# RHD3 – Protein ROOT HAIR DEFECTIVE 3, Arabidopsis thaliana [P93042]

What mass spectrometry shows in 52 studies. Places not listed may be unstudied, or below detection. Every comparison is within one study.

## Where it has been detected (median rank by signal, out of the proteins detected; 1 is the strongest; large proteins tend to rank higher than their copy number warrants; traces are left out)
  root — #960 of 5700 (6 studies, 600 to 1400)
  leaf epidermis — #980 of 3700 (1 study)
  leaf epidermis (Arabidopsis thaliana with Fusarium graminearum) — #990 of 3600 (1 study)
  leaf — #1000 of 3100 (7 studies, 710 to 1400)
  seedling — #1400 of 4300 (15 studies, middle half 980 to 1700)
  whole plant — #1800 of 4600 (5 studies, 800 to 2200)
  cell suspension culture — #2000 of 4800 (1 study)
  cultured cells — #2100 of 5100 (2 studies, 1500 to 2600)
  embryo — #1300 of 1900 (1 study)
  rosette — #2100 of 4600 (2 studies)
  shoot — #2100 of 4400 (5 studies, 1100 to 2200)
  mature pollen — #2100 of 3700 (1 study)
  seed — #3800 of 7800 (1 study)

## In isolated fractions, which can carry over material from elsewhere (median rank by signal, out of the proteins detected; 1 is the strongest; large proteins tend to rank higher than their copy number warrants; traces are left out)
  leaf, Golgi apparatus — #140 of 730 (1 study)
  leaf, membranes — #400 of 1500 (1 study)
  chloroplasts — #780 of 3700 (1 study)
  root, plasma membrane — #1100 of 4800 (1 study)
  seed, polysomes — #1500 of 6400 (1 study)

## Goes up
  rosette leaves of hydroponically grown Arabidopsis thaliana Col-0 plants | iron deficiency vs control | 2× (n=4)
  rosette leaves of hydroponically grown Arabidopsis thaliana Col-0 plants | simultaneous copper and iron deficiency vs control | 2.3× (n=4)
  seeds of Arabidopsis thaliana accession Col-0 | imbibed (48 h) vs freshly harvested seeds, polysomal fraction | 3.4× (n=3)

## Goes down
  seeds of Arabidopsis thaliana accession Cvi-0 vs seeds of Arabidopsis thaliana accession Col-0 | Cvi-0 vs Col-0, imbibed seeds, polysomal fraction | 2.8× (n=3)
  whole seedlings of Arabidopsis thaliana Col-0 grown 3 days in the dark | 24 h white light vs 0 h (etiolated) | 1.5× (n=3)
  whole seedlings of Arabidopsis thaliana Col-0 grown 3 days in the dark | 72 h white light vs 0 h (etiolated) | 1.8× (n=3)
  Arabidopsis thaliana Col-0 plants | carbon starvation vs control with carbon | 2× (n=4)

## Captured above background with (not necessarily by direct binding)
  streptavidin pull-downs from roots of Arabidopsis thaliana seedlings fed biotin | CASP1-TurboID vs plasma membrane TurboID (SYP122) | 4.8× (n=3)
  streptavidin pull-downs of biotinylated proteins from 4-day-old Arabidopsis thaliana seedlings | PNET1-TurboID pull-down vs wild type | quantified only in PNET1-TurboID (n=2)
  anti-GFP pull-downs from three-week-old Arabidopsis thaliana plants | SWP73B-YFP pull-down vs YFP-only control | 3.9× (n=6)
  anti-GFP pull-downs from three-week-old Arabidopsis thaliana plants | SWP73A-YFP pull-down vs YFP-only control | 2.9× (n=6)
  streptavidin pull-downs from 7-day-old Arabidopsis thaliana seedlings expressing TurboID-Venus-ROP6 vs streptavidin pull-downs from 7-day-old Arabidopsis thaliana seedlings expressing TurboID-YFP | TurboID-ROP6 pull-down vs TurboID-YFP alone, both mock-treated | quantified only in ROP6 mock (n=3)

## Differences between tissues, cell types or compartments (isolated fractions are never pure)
  Arabidopsis thaliana | purified trichomes vs trichome-depleted leaf | 5.3× higher (n=4)